# Proteome of human PANC-1 pancreatic cancer cells treated with control siRNA [1-547 of 6568]

PANC-1 is a KRAS-mutant human pancreatic ductal adenocarcinoma cell line. These cells received a non-targeting control siRNA and served as the reference for P3H1 knockdown experiments. Whole-cell lysates were analysed by data-independent acquisition mass spectrometry.

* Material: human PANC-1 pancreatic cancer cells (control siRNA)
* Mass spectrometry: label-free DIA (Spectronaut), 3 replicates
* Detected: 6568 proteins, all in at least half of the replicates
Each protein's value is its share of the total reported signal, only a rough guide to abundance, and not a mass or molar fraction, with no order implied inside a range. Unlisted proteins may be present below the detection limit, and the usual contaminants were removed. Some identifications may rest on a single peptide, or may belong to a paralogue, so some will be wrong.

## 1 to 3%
* ACTB [P60709]
* EEF1A1 [P68104]
* GAPDH [P04406]
* KRT8 [P05787]
* VIM [P08670]

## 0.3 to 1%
* ACTA2/ACTG2 [P62736]
* ACTG1 [P63261]
* ACTN1 [P12814]
* ACTN4 [O43707]
* ALDOA [P04075]
* ANXA2 [P07355]
* CFL1 [P23528]
* EEF1G [P26641]
* ENO1 [P06733]
* H2AC11/H2AC12/H2AC14/… [P0C0S8]
* H2BC12/H2BC12L [O60814]
* H3C1 [P68431]
* H4C1 [P62805]
* HNRNPA2B1 [P22626]
* HSP90AB1 [P08238]
* HSPA1A/HSPA1B [P0DMV8]
* HSPA8 [P11142]
* KRT18 [P05783]
* KRT19 [P08727]
* LBR [Q14739]
* LDHA [P00338]
* NCL [P19338]
* NPM1 [P06748]
* PFN1 [P07737]
* PKM [P14618]
* PPIA [P62937]
* PRDX1 [Q06830]
* S100A6 [P06703]
* TUBA1B [P68363]
* TUBB [P07437]
* TUBB2A [Q13885]
* TUBB4B [P68371]
* YWHAB [P31946]

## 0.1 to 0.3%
* AHCY [P23526]
* AHNAK [Q09666]
* ALDOC [P09972]
* ANXA5 [P08758]
* AP3M2 [P53677]
* ATP5F1A [P25705]
* ATP5F1B [P06576]
* BSG [P35613]
* CALR [P27797]
* CAP1 [Q01518]
* CCT3 [P49368]
* CCT4 [P50991]
* CD44 [P16070]
* CLIC1 [O00299]
* DSTN [P60981]
* EEF1B2 [P24534]
* EEF1D [P29692]
* EEF2 [P13639]
* EIF4A1 [P60842]
* EIF5A [P63241]
* EZR [P15311]
* FASN [P49327]
* FBL [P22087]
* FLNA [P21333]
* FSCN1 [Q16658]
* G6PD [P11413]
* GSTP1 [P09211]
* H1-4 [P10412]
* H1-5 [P16401]
* HNRNPA1 [P09651]
* HNRNPD [Q14103]
* HNRNPH1 [P31943]
* HNRNPK [P61978]
* HNRNPR [O43390]
* HNRNPU [Q00839]
* HSP90AA1 [P07900]
* HSP90AB2P [Q58FF8]
* HSPA5 [P11021]
* HSPA9 [P38646]
* HSPB1 [P04792]
* HSPD1 [P10809]
* HSPE1 [P61604]
* LDHB [P07195]
* LGALS1 [P09382]
* LMNA [P02545]
* MDH1 [P40925]
* MDH2 [P40926]
* MIF [P14174]
* MYH10 [P35580]
* NAP1L1 [P55209]
* NME2 [P22392]
* NOC3L [Q8WTT2]
* P4HB [P07237]
* PAICS [P22234]
* PCBP1 [Q15365]
* PDIA3 [P30101]
* PDIA6 [Q15084]
* PGAM1 [P18669]
* PGK1 [P00558]
* PRDX3 [P30048]
* PTGES3 [Q15185]
* RACK1 [P63244]
* RAN [P62826]
* RDX [P35241]
* RPL11 [P62913]
* RPL18 [Q07020]
* RPL27A [P46776]
* RPL6 [Q02878]
* RPLP2 [P05387]
* RPS14 [P62263]
* RPS27A [P62979]
* RPS3 [P23396]
* RPS5 [P46782]
* RPSA [P08865]
* RTN4 [Q9NQC3]
* S100A10 [P60903]
* S100A11 [P31949]
* SLC25A5 [P05141]
* SQOR [Q9Y6N5]
* TAGLN2 [P37802]
* TCP1 [P17987]
* TFRC [P02786]
* TIMM50 [Q3ZCQ8]
* TKT [P29401]
* TOR1AIP1 [Q5JTV8]
* TPI1 [P60174]
* TRAP1 [Q12931]
* UGDH [O60701]
* VCP [P55072]
* VDAC2 [P45880]
* YWHAQ [P27348]
* YWHAZ [P63104]

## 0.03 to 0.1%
* ABCE1 [P61221]
* ACAT2 [Q9BWD1]
* ACTN2 [P35609]
* ACTR2 [P61160]
* ACTR3 [P61158]
* ADH5 [P11766]
* ADSS2 [P30520]
* AGR2 [O95994]
* AHSA1 [O95433]
* AIFM1 [O95831]
* ANAPC4 [Q9UJX5]
* ANKFY1 [Q9P2R3]
* ANP32A [P39687]
* ANP32B [Q92688]
* ANXA1 [P04083]
* ANXA11 [P50995]
* AP2B1 [P63010]
* APEX1 [P27695]
* APMAP [Q9HDC9]
* ARF3 [P61204]
* ARF4 [P18085]
* ARHGDIA [P52565]
* ARPC1B [O15143]
* ARPC3 [O15145]
* ARPC4 [P59998]
* ATIC [P31939]
* ATP1A1 [P05023]
* ATP2A2 [P16615]
* BAIAP2 [Q9UQB8]
* BANF1 [O75531]
* BASP1 [P80723]
* BCAP31 [P51572]
* BUB3 [O43684]
* C1QBP [Q07021]
* CACYBP [Q9HB71]
* CALM1/CALM2/CALM3 [P0DP23]
* CALU [O43852]
* CAND1 [Q86VP6]
* CANX [P27824]
* CAPN1 [P07384]
* CAPN2 [P17655]
* CAPNS1 [P04632]
* CAPZA1 [P52907]
* CAPZB [P47756]
* CCN1 [O00622]
* CCT2 [P78371]
* CCT5 [P48643]
* CCT6A [P40227]
* CCT7 [Q99832]
* CCT8 [P50990]
* CD59 [P13987]
* CDC37 [Q16543]
* CDC42 [P60953]
* CDV3 [Q9UKY7]
* CFAP74 [Q9C0B2]
* CKB [P12277]
* CLTA [P09496]
* CLTC [Q00610]
* CMPK1 [P30085]
* CNDP2 [Q96KP4]
* COPA [P53621]
* COPB1 [P53618]
* COPB2 [P35606]
* CORO1C [Q9ULV4]
* CORO7 [P57737]
* COTL1 [Q14019]
* COX4I1 [P13073]
* CRABP2 [P29373]
* CRIP1 [P50238]
* CS [O75390]
* CTPS1 [P17812]
* CTSD [P07339]
* CTTN [Q14247]
* CUL1 [Q13616]
* CYB5B [O43169]
* CYC1 [P08574]
* DARS1 [P14868]
* DDOST [P39656]
* DDT [P30046]
* DDX17 [Q92841]
* DDX21 [Q9NR30]
* DDX39B [Q13838]
* DDX3X [O00571]
* DDX5 [P17844]
* DDX50 [Q9BQ39]
* DDX6 [P26196]
* DHX9 [Q08211]
* DNAJA1 [P31689]
* DUT [P33316]
* ECH1 [Q13011]
* EDF1 [O60869]
* EEF1A2 [Q05639]
* EFTUD2 [Q15029]
* EHD1 [Q9H4M9]
* EIF2S1 [P05198]
* EIF2S3 [P41091]
* EIF3A [Q14152]
* EIF3B [P55884]
* EIF3C [Q99613]
* EIF3D [O15371]
* EIF3E [P60228]
* EIF3I [Q13347]
* EIF3K [Q9UBQ5]
* EIF4A3 [P38919]
* EIF4B [P23588]
* EIF4G2 [P78344]
* EIF4H [Q15056]
* EIF6 [P56537]
* ELAVL1 [Q15717]
* ELOB [Q15370]
* ELOC [Q15369]
* EMD [P50402]
* ENO3 [P13929]
* EPRS1 [P07814]
* ERP29 [P30040]
* ETF1 [P62495]
* FDXR [P22570]
* FEN1 [P39748]
* FH [P07954]
* FHL2 [Q14192]
* FKBP1A [P62942]
* FKBP2 [P26885]
* FKBP4 [Q02790]
* FLNB [O75369]
* FUBP1 [Q96AE4]
* FUS [P35637]
* G3BP1 [Q13283]
* GALNT2 [Q10471]
* GANAB [Q14697]
* GARS1 [P41250]
* GCN1 [Q92616]
* GDI1 [P31150]
* GDI2 [P50395]
* GLO1 [Q04760]
* GLRX3 [O76003]
* GLUD1 [P00367]
* GNB2 [P62879]
* GOT1 [P17174]
* GPI [P06744]
* GSN [P06396]
* GSTO1 [P78417]
* HADHA [P40939]
* HLA-A [P04439]
* HLA-C [P10321]
* HM13 [Q8TCT9]
* HMGA1 [P17096]
* HMGB1 [P09429]
* HNRNPA3 [P51991]
* HNRNPC [P07910]
* HNRNPDL [O14979]
* HNRNPF [P52597]
* HNRNPH2 [P55795]
* HNRNPL [P14866]
* HNRNPM [P52272]
* HPRT1 [P00492]
* HSD17B10 [Q99714]
* HSP90B1 [P14625]
* HSPA4 [P34932]
* HSPH1 [Q92598]
* HYOU1 [Q9Y4L1]
* ICAM1 [P05362]
* IDH1 [O75874]
* IGF2BP3 [O00425]
* ILF2 [Q12905]
* IMMT [Q16891]
* IMPDH2 [P12268]
* IPO7 [O95373]
* IQGAP1 [P46940]
* ITGA3 [P26006]
* ITGB1 [P05556]
* JPT1 [Q9UK76]
* JPT2 [Q9H910]
* KHDRBS1 [Q07666]
* KHSRP [Q92945]
* KIF5B [P33176]
* KMT2C [Q8NEZ4]
* KPNA2 [P52292]
* KPNB1 [Q14974]
* LMNB1 [P20700]
* LMNB2 [Q03252]
* LRPPRC [P42704]
* LRRC59 [Q96AG4]
* LTA4H [P09960]
* LXN [Q9BS40]
* LYPLA2 [O95372]
* MAGOHB [Q96A72]
* MAN2C1 [Q9NTJ4]
* MAP4K4 [O95819]
* MAPK1 [P28482]
* MAT2A [P31153]
* MATR3 [P43243]
* MCM3 [P25205]
* MGAT1 [P26572]
* MSN [P26038]
* MT2A [P02795]
* MTDH [Q86UE4]
* MTHFD1 [P11586]
* MVP [Q14764]
* MYH9 [P35579]
* MYL12B/MYL12A [O14950]
* MYL6 [P60660]
* MYL6B [P14649]
* MYOF [Q9NZM1]
* NACA [E9PAV3]
* NAP1L4 [Q99733]
* NARS1 [O43776]
* NCEH1 [Q6PIU2]
* NME1 [P15531]
* NONO [Q15233]
* NOP58 [Q9Y2X3]
* OAT [P04181]
* OLA1 [Q9NTK5]
* PA2G4 [Q9UQ80]
* PABPC1 [P11940]
* PAFAH1B1 [P43034]
* PAPSS2 [O95340]
* PARK7 [Q99497]
* PARP1 [P09874]
* PCBP2 [Q15366]
* PCBP3 [P57721]
* PCNA [P12004]
* PDIA4 [P13667]
* PDLIM1 [O00151]
* PEBP1 [P30086]
* PFKP [Q01813]
* PFN2 [P35080]
* PGD [P52209]
* PGRMC1 [O00264]
* PHB1 [P35232]
* PHB2 [Q99623]
* PHYKPL [Q8IUZ5]
* PLCB3 [Q01970]
* PLEC [Q15149]
* PLIN3 [O60664]
* PLS3 [P13797]
* POLA1 [P09884]
* PPA1 [Q15181]
* PPIB [P23284]
* PPP1CA [P62136]
* PPP2CB [P62714]
* PPP2R1A [P30153]
* PRDX5 [P30044]
* PRDX6 [P30041]
* PRKCSH [P14314]
* PRMT1 [Q99873]
* PROCR [Q9UNN8]
* PRPF19 [Q9UMS4]
* PRPS2 [P11908]
* PSMA2 [P25787]
* PSMA4 [P25789]
* PSMA5 [P28066]
* PSMA6 [P60900]
* PSMA7 [O14818]
* PSMB1 [P20618]
* PSMB2 [P49721]
* PSMB6 [P28072]
* PSMC1 [P62191]
* PSMC2 [P35998]
* PSMD1 [Q99460]
* PSMD11 [O00231]
* PTBP1 [P26599]
* PTMA [P06454]
* PXN [P49023]
* PYGB [P11216]
* RAB10 [P61026]
* RAB11B [Q15907]
* RAB1B [Q9H0U4]
* RAB6B [Q9NRW1]
* RAB7A [P51149]
* RANBP1 [P43487]
* RAP1B [P61224]
* RBBP7 [Q16576]
* RBM3 [P98179]
* RBM39 [Q14498]
* RBMX [P38159]
* RCC2 [Q9P258]
* RHPN2 [Q8IUC4]
* RNH1 [P13489]
* RPL10 [P27635]
* RPL10A [P62906]
* RPL12 [P30050]
* RPL13 [P26373]
* RPL13A [P40429]
* RPL14 [P50914]
* RPL15 [P61313]
* RPL18A [Q02543]
* RPL19 [P84098]
* RPL22 [P35268]
* RPL23 [P62829]
* RPL23A [P62750]
* RPL24 [P83731]
* RPL26 [P61254]
* RPL27 [P61353]
* RPL3 [P39023]
* RPL30 [P62888]
* RPL31 [P62899]
* RPL35 [P42766]
* RPL36 [Q9Y3U8]
* RPL4 [P36578]
* RPL5 [P46777]
* RPL7 [P18124]
* RPL7A [P62424]
* RPL8 [P62917]
* RPL9 [P32969]
* RPLP0 [P05388]
* RPLP1 [P05386]
* RPN1 [P04843]
* RPS11 [P62280]
* RPS12 [P25398]
* RPS13 [P62277]
* RPS15A [P62244]
* RPS16 [P62249]
* RPS18 [P62269]
* RPS19 [P39019]
* RPS2 [P15880]
* RPS20 [P60866]
* RPS21 [P63220]
* RPS23 [P62266]
* RPS24 [P62847]
* RPS25 [P62851]
* RPS26 [P62854]
* RPS27 [P42677]
* RPS28 [P62857]
* RPS3A [P61247]
* RPS4X [P62701]
* RPS6 [P62753]
* RPS7 [P62081]
* RPS8 [P62241]
* RPS9 [P46781]
* RUVBL1 [Q9Y265]
* RUVBL2 [Q9Y230]
* S100A4 [P26447]
* SAR1A [Q9NR31]
* SEPTIN7 [Q16181]
* SEPTIN9 [Q9UHD8]
* SERBP1 [Q8NC51]
* SERPINB6 [P35237]
* SERPINH1 [P50454]
* SET [Q01105]
* SF3B3 [Q15393]
* SFPQ [P23246]
* SFXN1 [Q9H9B4]
* SH3BGRL3 [Q9H299]
* SHMT2 [P34897]
* SKP1 [P63208]
* SLC25A3 [Q00325]
* SLC25A6 [P12236]
* SLC3A2 [P08195]
* SMS [P52788]
* SND1 [Q7KZF4]
* SNRNP70 [P08621]
* SNRPD2 [P62316]
* SNRPD3 [P62318]
* SNU13 [P55769]
* SOD1 [P00441]
* SPTBN1 [Q01082]
* SQSTM1 [Q13501]
* SRM [P19623]
* SRRM2 [Q9UQ35]
* SRSF1 [Q07955]
* SRSF2 [Q01130]
* SRSF3 [P84103]
* SRSF6 [Q13247]
* SRSF7 [Q16629]
* SSB [P05455]
* SSR4 [P51571]
* ST13 [P50502]
* STAMBPL1 [Q96FJ0]
* STIP1 [P31948]
* STMN1 [P16949]
* STOML2 [Q9UJZ1]
* SUB1 [P53999]
* SUGT1 [Q9Y2Z0]
* SUPT5H [O00267]
* SYNCRIP [O60506]
* TALDO1 [P37837]
* TARS1 [P26639]
* TBCA [O75347]
* TBCB [Q99426]
* TIMM13 [Q9Y5L4]
* TLN1 [Q9Y490]
* TMPO [P42167]
* TMSB10 [P63313]
* TMSB4X [P62328]
* TOP1 [P11387]
* TOP2A [P11388]
* TP53BP1 [Q12888]
* TPM3 [P06753]
* TPM4 [P67936]
* TPT1 [P13693]
* TRIM28 [Q13263]
* TUBA3C/TUBA3D [P0DPH7]
* TUBB6 [Q9BUF5]
* TUFM [P49411]
* TXN [P10599]
* TXNDC17 [Q9BRA2]
* TXNDC5 [Q8NBS9]
* TXNRD1 [Q16881]
* U2AF2 [P26368]
* UAP1 [Q16222]
* UBA1 [P22314]
* UBA2 [Q9UBT2]
* UBE2M [P61081]
* UBE2N [P61088]
* UBE2V1 [Q13404]
* UBR4 [Q5T4S7]
* VCL [P18206]
* VDAC1 [P21796]
* VPS4A [Q9UN37]
* WDR1 [O75083]
* WDR17 [Q8IZU2]
* XPNPEP3 [Q9NQH7]
* XRCC5 [P13010]
* XRCC6 [P12956]
* YBX1 [P67809]
* YWHAE [P62258]
* YWHAG [P61981]

Translation factors, actin, vimentin, glycolytic enzymes and chaperones dominate the list. The epithelial keratins 8, 18 and 19 are also among the most abundant proteins, alongside high vimentin. The smooth-muscle actin row probably reflects peptides shared among actin isoforms.